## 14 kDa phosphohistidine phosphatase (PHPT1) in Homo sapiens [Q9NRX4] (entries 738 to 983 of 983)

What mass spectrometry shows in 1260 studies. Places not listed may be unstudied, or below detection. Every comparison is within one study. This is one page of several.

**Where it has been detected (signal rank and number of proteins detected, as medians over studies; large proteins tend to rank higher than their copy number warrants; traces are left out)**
  MelJuSo cells  #4400 of 6700 (1 study)
  KYSE-270 cells  #5000 of 8300 (1 study)
  Calu-3 cells  #4800 of 7400 (2 studies, 4700 to 4900)
  trophectoderm-like cells  #5300 of 8600 (1 study)

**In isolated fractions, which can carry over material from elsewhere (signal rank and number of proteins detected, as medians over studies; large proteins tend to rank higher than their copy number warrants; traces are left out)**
  spinal cord, synaptoneurosomes  #180 of 5500 (1 study)
  seminal plasma, extracellular vesicles  #120 of 2200 (1 study)
  brain, sarkosyl-insoluble fraction  #190 of 2500 (1 study)
  iPSC-derived motor neurons, synaptosomes  #320 of 3300 (1 study)
  frontal cortex, sarkosyl-insoluble fraction  #260 of 2100 (1 study)
  iPSC-derived astrocytes, extracellular vesicles  #350 of 3600 (1 study)
  blood, depleted of abundant proteins  #190 of 1100 (1 study)
  HEK293F cells, cytosol  #360 of 2900 (1 study)
  SW480 cells, culture medium  #530 of 5100 (1 study)
  THP-1 cells, culture medium  #330 of 2000 (1 study)
  iPSC-derived astrocytes, extracellular vesicles (Homo sapiens with JC polyomavirus)  #480 of 3600 (1 study)
  urine, extracellular vesicles  #370 of 2200 (4 studies, 160 to 430)
  HepG2 cells, culture medium  #280 of 1100 (1 study)
  16HBE14o- cells, extracellular vesicles  #290 of 1200 (1 study)
  LS1034 cells, culture medium  #640 of 5700 (1 study)
  HCT116 cells, culture medium  #470 of 2500 (1 study)
  frontal cortex, aggregate-depleted supernatant  #380 of 1500 (1 study)
  angular gyrus, Sarkosyl-soluble fraction  #640 of 4000 (1 study)
  Expi293F cells, extracellular vesicles  #560 of 2900 (1 study)
  stomach, ultrafiltrate below 10 kDa  #450 of 1700 (1 study)
  nasal epithelial cells, mucus  #700 of 4000 (1 study)
  BEAS-2B cells, cytoplasm  #700 of 3800 (1 study)
  MDA-MB-231 cells, membranes  #760 of 4300 (1 study)
  breast adipose tissue, extracellular vesicles  #560 of 2300 (1 study)
  glioblastoma cells, culture medium  #570 of 2300 (2 studies, 480 to 660)
  MDA-MB-231 cells, cytosol  #780 of 4200 (1 study)
  fibroblasts, cytosol (Homo sapiens with Murine respirovirus)  #930 of 5900 (1 study)
  amniotic fluid, extracellular vesicles  #540 of 1900 (1 study)
  fibroblasts, cytosol  #960 of 6100 (1 study)
  HEK293F cells, cytoplasm  #950 of 5700 (1 study)
  retina, lysis buffer extract  #850 of 4400 (1 study)
  engineered vascular tissue, ECM-enriched extract (guanidine)  #1100 of 7800 (1 study)
  iPSC-derived astrocytes, culture medium  #720 of 3100 (1 study)
  pancreatic ductal adenocarcinoma cells, secretome  #740 of 3100 (1 study)
  fetal cortex cerebroids, cellular CHAPS-soluble fraction  #700 of 2700 (1 study)
  HCT116 cells, cytoplasm  #770 of 3200 (1 study)
  bronchial epithelial cells, mucus  #860 of 4000 (1 study)
  appendix, lysosome-enriched fraction  #630 of 2100 (1 study)
  hippocampus, lysis buffer extract  #900 of 4300 (1 study)
  HEK293 cells, cytosol  #860 of 3500 (1 study)
  16HBE14o- cells, microvesicles  #900 of 3800 (1 study)
  vascular smooth muscle cells, extracellular vesicles  #940 of 3900 (1 study)
  cancer-associated fibroblasts, culture medium  #1000 of 4100 (1 study)
  naive pluripotent stem cells, chromatin  #1300 of 5600 (1 study)
  neuroblastoma xenograft, plasma membrane  #1100 of 4400 (1 study)
  engineered vascular tissue, soluble extract  #1500 of 8100 (1 study)
  16HBE14o- cells, microvesicles (Homo sapiens with Mycobacteroides abscessus)  #1200 of 4500 (1 study)
  ASC52telo cells, extracellular vesicles  #1100 of 3700 (1 study)
  NB-EBC1 cells, plasma membrane  #1400 of 5000 (1 study)
  cerebral cortex, synaptoneurosomes  #1500 of 5400 (1 study)
  K562 cells, NP-40-soluble fraction  #1600 of 5400 (1 study)

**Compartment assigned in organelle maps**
  cytosol  U2OS cells, NCI-H1568 cells, NCI-H1975 cells, Flp-In 293 cells, HEK293 cells, SGBS adipocytes, SGBS preadipocytes, THP-1 cells, iNeurons, CFBE41o- cells, A549 cells

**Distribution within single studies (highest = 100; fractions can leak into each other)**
  haematopoietic and lymphoid cancer cell lines 100, breast cancer cell lines 62, large intestine cancer cell lines 54, stomach cancer cell lines 54, down to biliary tract cancer cell lines 16
  MCF7 cells 100, SK-BR-3 cells 81, HCC1569 cells 79, HCC1187 cells 64, down to HCC1954 cells 43
  HCC1419 cells 100, MCF7 cells 72, CAL-51 cells 52, BT-20 cells 51, down to MDA-MB-157 cells 22
  neural progenitor cells 100, cortical neurons 84, induced pluripotent stem cells 16
  embryoid bodies 100, foreskin fibroblasts 84, induced pluripotent stem cells 52
  A-498 cells 100, ACHN cells 94, Caki-1 cells 58, Caki-2 cells 53, down to ECRF24 cells 38
  OCI-AML3 cells 100, SIG-M5 cells 73, PLB-985 cells 72, SD-1 cells 71, down to HEL92.1.7 cells 22
  COG-LL-355h cells 100, COG-LL-394h cells 93, TALL-104 cells 85, COG-LL-332h cells 82, down to MOLT-16 cells 27
  TT cells 100, COR-L24 cells 48, SU.86.86 cells 18, KYSE-270 cells 15
  Huh7 cells 100, HuH-6 cells 83, HuH-1 cells 50, HepG2 cells 46, down to PH5CH hepatocytes 17
  cancer-associated fibroblasts culture medium 100, lung cancer cell lines culture medium 66, colorectal cancer cell lines culture medium 65, pancreatic cancer cell lines culture medium 53
  HPAC cells 100, AsPC-1 cells 44, Panc 10.05 cells 38, PANC-1 cells 36, down to SW1990 cells 29
  Huh7 cells 100, Huh-6 cells 83, HuH-1 cells 50, HepG2 cells 46, down to PH5CM-LTb1 cells 6
  NCI-H23 cells culture medium 100, NCI-H1975 cells culture medium 64, NCI-H1437 cells culture medium 49
  pancreatic stellate cells 100, PANC-1 and stellate cell co-culture 41, PANC-1 cells 40
  pancreatic stellate cells 100, PANC-1 and stellate cell co-culture 29, PANC-1 cells 28
  KURAMOCHI cells 100, IGROV1 cells 77, A2780 cells 55, JHOC-5 cells 49, down to SK-OV-3 cells 27
  fractions of neural stem cells: cytosol 100, whole 61, nucleus 28

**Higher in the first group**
  long-term zinc treatment vs untreated, in human 22Rv1 prostate cancer cells: 1.9× (n=3)
  gemcitabine (20 nM, 24 h) vs untreated, in human A375 melanoma cells: 1.6× (n=3)
  vemurafenib (24 h) vs untreated, in human A375 melanoma cells: 1.7× (n=3)
  bleomycin (60 ug/mL, 72 h) vs DMSO control, in human A549 lung adenocarcinoma cells: 1.5× (n=5)
  shRPL3 with RPL3L expression vs parental RPL3-expressing cells, both with doxycycline for 8 days, in human AC16 cardiomyocyte cell line cells: 1.7× (n=3)
  about 31-33 weeks vs about 20 weeks of gestation, in albumin-depleted amniotic fluid from pregnant women: 1.8× (n=7)
  EBV infection (2 days) vs uninfected, in primary B cells isolated from human peripheral blood and cultured: 1.3× (n=3)
  EBV infection (14 days) vs uninfected, in primary B cells isolated from human peripheral blood and cultured: 1.8× (n=3)
  EBV infection (28 days) vs uninfected, in primary B cells isolated from human peripheral blood and cultured: 1.9× (n=3)
  SARS-CoV-2 infection (24 h) vs mock, in human Calu-3 cells: 1.5× (n=3)
  day 25 vs day 0 of differentiation, in human cerebral organoids derived from stem cells: 1.6× (n=4)
  day 43 vs day 0 of differentiation, in human cerebral organoids derived from stem cells: 2× (n=4)
  day 70 vs day 0 of differentiation, in human cerebral organoids derived from stem cells: 2.5× (n=4)
  day 120 vs day 0 of differentiation, in human cerebral organoids derived from stem cells: 2.7× (n=4)
  cortical organoids (IDMA medium) vs undifferentiated iPSCs, in 10-week cortical organoids differentiated from human induced pluripotent stem cells vs human induced pluripotent stem cells (UCLiOO017-A-1 line): 5.1× (n=3)
  cortical organoids (BrainPhys medium) vs undifferentiated iPSCs, in 10-week cortical organoids differentiated from human induced pluripotent stem cells vs human induced pluripotent stem cells (UCLiOO017-A-1 line): 1.9× (n=3)
  Torin vs DMSO, in cultured human cells (FamC set): 1.6× (n=4)
  120 days of differentiation vs undifferentiated stem cells, in human neocortex-derived neuroepithelial stem cell cultures: 3.4× (n=2)
  embryoid bodies vs iPSCs, in embryoid bodies differentiated from human hi12 iPSCs vs human hi12 induced pluripotent stem cells: 1.9× (n=3)
  embryoid body differentiation vs undifferentiated stem cells, in embryoid bodies differentiated from human H9 embryonic stem cells vs human H9 embryonic stem cells: 1.6× (n=3)
  C9ORF72 frontotemporal dementia vs control, in synaptosomes from postmortem human frontal cortex: 1.9× (n=10)
  YRDC knockdown vs control knockdown, both in high threonine medium, in human GSC456 glioblastoma stem cells: 1.4× (n=4)
  NUP58 hypomorphic mutant clones vs empty vector control, both early passage, in human HAP1 cells: 1.3× (n=3)
  TGFB1 (10 ng/mL, 48 h) vs untreated, in human HCCLM3 hepatocellular carcinoma cells: 1.6× (n=3)
  chronic heat stress 39 °C for 1 day vs 37 °C, wild type, in human HEK293T cells: 1.9× (n=3)
  chronic heat stress 39 °C for 4 days vs 37 °C, wild type, in human HEK293T cells: 1.7× (n=3)
  chronic heat stress 39 °C for 1 day vs 37 °C, Hsp90α knockout, in human HEK293T cells: 1.6× (n=3)
  chronic heat stress 39 °C for 4 days vs 37 °C, Hsp90α knockout, in human HEK293T cells: 3.1× (n=3)
  chronic heat stress 39 °C for 4 days vs 37 °C, Hsp90β knockout, in human HEK293T cells: 1.7× (n=3)
  PNPLA3-I148M vs wild-type PNPLA3, both treated with oleic acid for 16 h, in human Hep3B hepatoma cells with endogenous PNPLA3 (HiBiT-tagged): 1.3× (n=8)
  day 12 of hepatogenic differentiation vs day 0 undifferentiated, in human induced pluripotent stem cells undergoing hepatogenic differentiation: 3.6× (n=4)
  day 12 of HC3X differentiation vs day 0 undifferentiated, in human induced pluripotent stem cells undergoing hepatogenic differentiation: 4.4× (n=4)
  day 20 of HC3X differentiation vs day 0 undifferentiated, in human induced pluripotent stem cells undergoing hepatogenic differentiation: 3.8× (n=4)
  HNF4A DNA-binding domain deletion vs wild type, at day 9, in hepatic progenitor cells (day 9 of differentiation) derived from human embryonic stem cells: 1.6× (n=4)
  HNF4A DNA-binding domain deletion vs wild type, at day 16, in immature hepatocytes (day 16 of differentiation) derived from human embryonic stem cells: 2.2× (n=4)
  venetoclax-azacitidine resistant subline vs parental, in human HL-60 acute myeloid leukemia cells: 1.8× (n=4)
  PHD2 and GSTP1 double knockout vs control, in human HT29 colorectal cancer cells: 1.9× (n=3)
  Inflachromene (5 days) vs untreated, in proliferative early-passage human IMR90 lung fibroblasts: 3.1× (n=3)
  serum starvation (0.01% FBS, 1 day) vs complete medium, in proliferative early-passage human IMR90 lung fibroblasts: 1.7× (n=3)
  induced hepatocytes vs iPSCs, both control, in induced hepatocytes differentiated from human iPSCs in culture vs human induced pluripotent stem cells: 4.4× (n=5)
  Ngn2-induced neurons (18 days) vs hiPSCs, in human hiPSC-derived Ngn2-induced neurons vs human hiPSCs: 3.6× (n=2)
  day 2 vs day 0 of neuronal differentiation, in H9 human embryonic stem cells differentiating into induced neurons by NGN2 induction: 1.3× (n=2)
  day 4 vs day 0 of neuronal differentiation, in H9 human embryonic stem cells differentiating into induced neurons by NGN2 induction: 2.8× (n=2)
  day 6 vs day 0 of neuronal differentiation, in H9 human embryonic stem cells differentiating into induced neurons by NGN2 induction: 3.1× (n=2)
  day 8 vs day 0 of neuronal differentiation, in H9 human embryonic stem cells differentiating into induced neurons by NGN2 induction: 3.2× (n=2); this study has 2 more such comparisons
  9 days of differentiation vs undifferentiated iPSCs, in human iPSC-derived NGN2-induced glial-free excitatory neurons (igNeurons) differentiated from iPSCs: 2.5× (n=3)
  day 40 neurons vs undifferentiated iPSCs, in human iPSC-derived NGN2-induced glial-free excitatory neurons (igNeurons) differentiated from iPSCs: 2.1× (n=3)
  day 7 of neuronal induction vs undifferentiated iPSCs, in human iPSC-derived cells carrying doxycycline-inducible NGN2, cultured feeder-free: 2.8× (n=3)
  day 14 of neuronal induction vs undifferentiated iPSCs, in human iPSC-derived cells carrying doxycycline-inducible NGN2, cultured feeder-free: 3.2× (n=3)
  day 60 vs day 5 of maturation, wild type, in human iPSC-derived cardiomyocytes: 5.5× (n=3)
  day 10 of neuronal differentiation vs undifferentiated iPSCs, in human KOLF2.1J iPSCs differentiated into neurons in culture: 2.1× (n=5)
  day 14 of neuronal differentiation vs undifferentiated iPSCs, in human KOLF2.1J iPSCs differentiated into neurons in culture: 2.3× (n=5)
  day 21 of neuronal differentiation vs undifferentiated iPSCs, in human KOLF2.1J iPSCs differentiated into neurons in culture: 1.8× (n=5)
  apical-out suspension culture vs Matrigel culture, both in differentiation medium for 6 days, in human jejunal enteroids derived from adult stem cells: 1.8× (n=4)
  day 34 vs day 22 of differentiation, in kidney organoids differentiated from human induced pluripotent stem cells: 1.5× (n=3)
  differentiation day 1 (24 h) vs proliferating myoblasts (day -1), in immortalized human KM155C25 skeletal muscle satellite cells: 1.3× (n=3)
  differentiation day 2 (48 h) vs proliferating myoblasts (day -1), in immortalized human KM155C25 skeletal muscle satellite cells: 1.5× (n=3)
  differentiation day 3 (72 h) vs proliferating myoblasts (day -1), in immortalized human KM155C25 skeletal muscle satellite cells: 1.6× (n=3)
  differentiation day 4 (96 h) vs proliferating myoblasts (day -1), in immortalized human KM155C25 skeletal muscle satellite cells: 1.9× (n=3)
  lymphocyte-rich hepatocellular carcinoma vs adjacent normal tissue, in formalin-fixed paraffin-embedded liver tissue from patients with hepatocellular carcinoma: 1.9× (n=13)
  alcohol-related cirrhosis vs healthy liver, in RIPA-soluble protein fraction of human liver tissue: 2× (n=11)
  10 nM R1881 vs ethanol vehicle, in human LNCaP cells grown in charcoal-stripped serum medium: 1.7× (n=3)
  day 15 of differentiation vs day 0, wild type, in human LUHMES cells differentiated towards neurons in culture: 2.4× (n=3)
  M2 macrophages vs monocytes, in monocyte-derived myeloid cells from healthy human blood donors vs monocytes from healthy human blood donors: 1.8× (n=3)
  STARD7 shRNA knockdown vs control shRNA, in human MCF7 breast cancer cells: 2.9× (n=3)
  tamoxifen-resistant (TAMR) vs parental, both serum-starved and unstimulated, in human MCF7 breast cancer cells: 1.5× (n=3)
  palbociclib (7 days) vs DMSO, serum-free medium for the last 24 h, in human MDA-MB-231 breast cancer cells: 1.4× (n=3)
  talazoparib (50 nM, 48 h) vs DMSO, in human MEL202 R625G-DEG (SF3B1 revertant, degron knock-in) uveal melanoma cells: 1.3× (n=2)
  pomalidomide (24 h) vs DMSO, in human MM.1S multiple myeloma cells: 1.3× (n=2)
  YKL-06-102 (24 h) vs DMSO, in human MM.1S multiple myeloma cells: 1.3× (n=2)
  IGF1 supplementation vs none, day 5 of differentiation, in primary human myotubes differentiated in culture from skeletal muscle myoblasts in serum-free medium: 4.5× (n=4)
  day 10 vs day 1 of differentiation, with IGF1, in primary human myotubes differentiated in culture from skeletal muscle myoblasts in serum-free medium: 2.1× (n=4)
  neural progenitor cells vs pluripotent stem cells, in neural progenitor cells differentiated from human induced pluripotent stem cells vs human induced pluripotent stem cells: 6.1× (n=6)
  day 21 neural stem cells vs day 0 iPSCs, in 3D neural stem cell spheroids derived from human SBAD2 iPSCs by neural induction vs human SBAD2 induced pluripotent stem cells: 4.5× (n=5)
  RMC-7977 (168 h) vs DMSO, in human PANC-1 pancreatic cancer cells: 1.6× (n=3)
  day 59 duct-like organoids vs day 13 pancreatic progenitors, in pancreatic cells differentiated in vitro from human embryonic stem cell line HUES8: 1.4× (n=3)
  day 8 vs day 0 of neuronal induction, 2D culture, in human ReNcell neural stem cells differentiated into neurons: 2.1× (n=2)
  palbociclib 6 days vs 2 days, in human RPE1 cells arrested in G1 with palbociclib: 1.4× (n=3)
  palbociclib alone (enlarged) vs palbociclib plus Torin1 for 6 days, in human RPE1 cells arrested in G1 with palbociclib: 1.3× (n=3)
  retinoic acid (7 days) vs vehicle, in human SH-SY5Y neuroblastoma cells: 1.5× (n=3)
  differentiated vs undifferentiated, wild type, in human SH-SY5Y neuroblastoma cells: 2.9× (n=3)
  FT671 vs DMSO, undifferentiated, in human SH-SY5Y neuroblastoma cells: 1.6× (n=3)
  differentiation for 10 days vs undifferentiated, wild type, in human SH-SY5Y neuroblastoma cells: 1.6× (n=3)
  periprosthetic joint infection vs non-infectious arthroplasty failure, in sonicate fluid from arthroplasty components removed at revision surgery from people: 1.6× (n=24)
  4 days vs 0 min of differentiation, in human pluripotent stem cells differentiating into cerebral organoids: 1.4× (n=4)
  8 days vs 0 min of differentiation, in human pluripotent stem cells differentiating into cerebral organoids: 2× (n=4)
  MZ1-resistant vs parental, in human SUM159 breast cancer cells: 2.2× (n=4)
  temozolomide for 13 days vs untreated, in human U251 glioblastoma cells under continuous temozolomide treatment: 1.6× (n=5)
  Nutlin-3a (24 h) vs DMSO, in parental cells, in human U2OS osteosarcoma cells: 1.6× (n=10)
  reconditioning with whole blood vs decellularized, in tissue-engineered human veins: 3.4× (n=15)

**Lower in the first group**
  dBET6-resistant vs parental, in human A1847 ovarian cancer cells: 2.3× (n=4)
  thalidomide-degrader-resistant vs parental, in human A1847 ovarian cancer cells: 2.1× (n=4)
  ancestral SARS-CoV-2 (7 days) vs UV-inactivated ancestral virus, in human Calu-3 lung adenocarcinoma cells: 1.5× (n=3)
  ancestral SARS-CoV-2 (7 days) vs not infected, in human Calu-3 lung adenocarcinoma cells: 1.6× (n=3)
  alpha variant SARS-CoV-2 (7 days) vs not infected, in human Calu-3 lung adenocarcinoma cells: 1.6× (n=3)
  PCM554 vs control, in human colon cancer epithelial cells in culture: 1.5× (n=3)
  interferon gamma (600 ng/ml, 48 h) vs DMSO vehicle control, in colorectal cancer patient-derived organoid cells expanded in culture: 1.4× (n=3)
  Torin plus ATR inhibitor vs Torin alone, in cultured human cells (FamC set): 1.3× (n=4)
  STM METTL3 inhibitor vs DMSO, in cultured human cells: 1.5× (n=4)
  neoplastic parenchyma vs histologically healthy acinar parenchyma, in microdissected parenchymal regions of pancreas from pancreatic ductal adenocarcinoma patients: 3.4× (n=9)
  cerebral amyloid angiopathy vs non-demented controls (Braak 0-3), in frontal cortex tissue homogenates from human donors: 1.7× (n=5)
  auranofin vs untreated control, in human HCT116 colorectal carcinoma cells: 1.6× (n=3)
  cPDS vs untreated, in human HEK293T cells: 1.6× (n=5)
  MG132 vs DMSO in complete medium, in human HEK293T cells: 1.6× (n=4)
  MG132 vs DMSO in cysteine-free medium, in human HEK293T cells: 1.5× (n=4)
  PRMT6 knockout vs none, both in JMJD5 knockout cells, in human HepG2 cells: 1.9× (n=3)
  HCMV infection (72 h) vs mock, in wild-type cells, in human HFF-1 foreskin fibroblasts: 2.2× (n=4)
  HCMV infection (72 h) vs mock, in ZAP knockout cells, in human HFF-1 foreskin fibroblasts: 1.9× (n=4)
  MG132 (from 2 h after infection) vs no MG132, in vaccinia virus infection at 12 h, in human HFFF-TERT fibroblasts: 1.3× (n=3)
  narciclasine (24 h) vs DMSO, in human HMC3 microglial cells: 1.5× (n=3)
  Torin2 (24 h) vs DMSO, in human HMC3 microglial cells: 2× (n=3)
  iPSC 201B7 vs parental dermal fibroblasts, in human induced pluripotent stem cells 201B7 vs human dermal fibroblasts HDF1388 in culture: 6.7× (n=3)
  aneurysm tissue without thrombus vs control aorta, in infrarenal abdominal aorta tissue from human adults: 2.2× (n=5)
  JC polyomavirus infection (day 21) vs mock infection, in small extracellular vesicles from the supernatant of human iPSC-derived astrocytes: 1.6× (n=4)
  JC polyomavirus infection (day 28) vs mock infection, in small extracellular vesicles from the supernatant of human iPSC-derived astrocytes: 1.8× (n=4)
  day 4 of differentiation vs day 0 iPSCs, in human Ff-I01 iPSCs differentiated into hepatocyte-like cells in 2D culture: 1.6× (n=2)
  day 7 of differentiation vs day 0 iPSCs, in human Ff-I01 iPSCs differentiated into hepatocyte-like cells in 2D culture: 2.5× (n=3)
  day 9 of differentiation vs day 0 iPSCs, in human Ff-I01 iPSCs differentiated into hepatocyte-like cells in 2D culture: 1.7× (n=3)
  day 11 of differentiation vs day 0 iPSCs, in human Ff-I01 iPSCs differentiated into hepatocyte-like cells in 2D culture: 1.6× (n=3); this study has 2 more such comparisons
  activation for 6 h vs unstimulated, in human Jurkat T cells: 1.8× (n=3)
  chronic BRAF-inhibitor resistant vs parental, both DMSO-treated, in human K029A melanoma cells: 1.4× (n=3)
  co-culture with neural progenitor cells vs spheroids alone, in human MCF-7 breast cancer cells FACS-sorted from 3D spheroids: 2× (n=4)
  BCL2 inhibitor (72 h) vs DMSO, in human high-grade serous ovarian cancer cells: 1.5× (n=3)
  pancreatoblastoma vs normal, in formalin-fixed paraffin-embedded pancreas tissue from people: 1.8× (n=9)
  pancreatic ductal adenocarcinoma vs normal, in formalin-fixed paraffin-embedded pancreas tissue from people: 2.8× (n=9)
  5 uM brequinar (24 h) vs DMSO, in human PaTu-8902 pancreatic cancer cells: 1.6× (n=3)
  PC3 prostate cancer cells vs benign RWPE-1 cells, both in MEM, in human PC3 prostate cancer cells vs human RWPE-1 benign prostate epithelial cells: 2.2× (n=3)
  48 h after enzymatic dissociation vs undissociated monolayer, in human induced pluripotent stem cell-derived retinal pigment epithelium monolayers: 1.5× (n=3)
  2 days after wounding vs 1 day after wounding, in full-thickness skin biopsies from leg wounds of healthy older adults: 1.8× (n=14)
  7 days after wounding vs 1 day after wounding, in full-thickness skin biopsies from leg wounds of healthy older adults: 2.3× (n=14)
  oxaliplatin vs untreated, both with OGT knockdown, in human SW620 colorectal cancer cells: 2.8× (n=3)
  prostratin vs untreated, in human U937 promonocytic cells: 1.3× (n=3)
  CKD stage 5 vs healthy controls, in urine of adult people: 5.7× (n=6)

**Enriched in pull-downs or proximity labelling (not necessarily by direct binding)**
  nanoparticle set B enrichment vs no nanoparticles, in human cerebrospinal fluid peptides in the flow-through of mixed-mode anion exchange glycopeptide enrichment: quantified only in Nanoparticle B (n=2)
  XIST RNA FISH+ labeling vs control, in streptavidin pull-downs of biotinylated proteins from fixed human cultured cells: quantified only in XIST FISH+ (n=3)
  APEX2-ULK1 vs APEX2 alone, both with FIP200 siRNA, in APEX2 proximity-labelling streptavidin pull-downs from human HEK293 Flp-In T-REx cells: 2.5× (n=3)
  K57A-Rlig1 pull-down vs bead control, menadione-treated cells, in pull-downs with recombinant K57A-Rlig1 from lysates of human HEK293 Rlig1-knockout cells vs pull-downs with beads alone from lysates of human HEK293 Rlig1-knockout cells: quantified only in K57A-Rlig1 (n=3)
  APEX2-HspB2 with equimolar HspB3 vs APEX2-NLS control, in streptavidin pull-downs of biotinylated proteins from human HEK293T cells: 3.1× (n=2)
  ERα BAR vs no-primary-antibody control, in BAR pull-downs from human MCF7 cells: 4.9× (n=3)
  3D spheres enriched for cancer stem cells vs adherent 2D culture, in primary high-grade serous ovarian cancer cells derived from patient ascites and cultured ex vivo: 2× (n=10)
  FRS2-APEX2 pull-down vs FRS2-mNeonGreen no-APEX control, in serum-free medium, in streptavidin pull-downs of biotin-phenol-labeled proteins from human UW228 medulloblastoma cells expressing FRS2 fusions: quantified only in APEX2 serum-free (n=3)

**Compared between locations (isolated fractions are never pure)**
  embryonal carcinoma cells vs foreskin fibroblasts, in Homo sapiens: 1.8× lower (n=3)
  primary adipocytes vs stromal vascular fraction, in Homo sapiens: 1.9× higher (n=7)
  density fraction 4 (endo-lysosomal-enriched EVs) vs fraction 1 (plasma membrane-enriched EVs), in extracellular vesicles isolated by density gradient from postmortem brain tissue of individuals with Alzheimer's disease: 2.3× higher (n=8)
  CAF secretome vs colorectal cancer cell secretome, in Homo sapiens culture medium: 1.5× higher (n=9)
  nucleus vs cytosol, resting cells, in Homo sapiens CD4+ T cells: 4.2× lower (n=3)
  membrane/organelle fraction vs cytosol, resting cells, in Homo sapiens CD4+ T cells: 4× lower (n=3)
  isolated cerebral vessels vs bulk cortical tissue, in cortical brain tissue of healthy adult humans: 14× lower (n=4)
  cortical plate vs ventricular zone, in microdissected layers of human developing neocortex: 2.1× lower (n=4, technical repeats)
  nucleus vs cytoplasm in mock-infected cells, in Homo sapiens cultured cells: quantified only in mock cytoplasm (n=4)
  fibroblasts vs embryonic stem cells, in Homo sapiens: 3.2× lower (n=3)
  fibroblasts vs iPSCs, in Homo sapiens: 1.6× higher (n=3)
  foreskin fibroblasts vs HS980 embryonic stem cells, in Homo sapiens: 1.4× higher (n=3)
  nuclear vs cytoplasmic fraction, mock-infected, in Homo sapiens foreskin fibroblasts: 8.2× lower (n=3)
  immortalized HCMEC/D3 cells vs primary HBMVEC, in Homo sapiens: 2.2× lower (n=3)
  nuclear fraction vs cytoplasmic fraction, in Homo sapiens HEK293F cells: 12× lower (n=4)
  microsomes vs cell lysate, in human HEK293T cells expressing cleavable epitope-tagged REEP5: 1.3× lower (n=3)
  microsomes vs cell lysate, in human HEK293T cells expressing cleavable epitope-tagged SEC61b: 1.7× lower (n=3)
  HepG2 cells vs PH5CH hepatocytes, in Homo sapiens: 2.4× higher (n=3)
  Huh-7 Lunet hepatoma cells vs HEK293 cells, in Homo sapiens: 2.7× higher (n=4)
  KURAMOCHI vs OVSAHO cells, in Homo sapiens: 2× higher (n=6)
  KURAMOCHI vs NIHOVCAR3 cells, in Homo sapiens: 2.1× higher (n=6)
  KURAMOCHI vs CAOV3 cells, in Homo sapiens: 2.5× higher (n=6)
  CD44-negative GLAST-negative oligodendrocyte-like cells vs CD44-positive GLAST-positive astrocyte-like cells, in sorted cells of the IDH1-mutant astrocytoma-derived line LGG275 after growth factor withdrawal: 1.8× lower (n=3)
  MCF-7 vs HEK293 cells, in Homo sapiens: 3× higher (n=3)
  nucleus vs cytosol, in human neural stem cells: 3.1× lower (n=4)
  hSYN1::dTomato+ neurons vs SOX2::EGFP+ progenitors at day 40, in Homo sapiens: 1.3× higher (n=3)
  extracellular vesicles vs whole cell lysate, in Homo sapiens trophectoderm stem cells: 1.9× higher (n=6)

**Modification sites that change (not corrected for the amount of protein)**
  K86 acetylation (Q9NRX4): HDAC3 knockout with catalytically inactive HDAC3 vs wild type, in human HAP1 cells: 1.9× lower (n=3)
  S29 phosphorylation (Q9NRX4): Prostetin (250 nM, 1 h) vs DMSO, both stimulated with bFGF, in human D425 medulloblastoma cells: 1.8× lower (n=3)
  S33 phosphorylation (Q9NRX4): vvDD-IL2 vaccinia virus infection vs mock, in human PANC-1 pancreatic carcinoma cells: 3.6× higher (n=4)
  S33 phosphorylation (Q9NRX4): 8 days vs 0 min of differentiation, in human pluripotent stem cells differentiating into cerebral organoids: 1.4× higher (n=4)